== fmp-52 – Protein fmp-52, mitochondrial in Neurospora crassa ==

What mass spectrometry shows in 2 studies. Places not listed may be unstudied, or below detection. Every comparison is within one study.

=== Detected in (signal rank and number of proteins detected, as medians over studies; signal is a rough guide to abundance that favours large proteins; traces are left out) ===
- conidia; no. 1100 of 3600 (1 study)
- mycelium; no. 1600 of 3600 (1 study)
- cultured cells; no. 1900 of 3600 (1 study)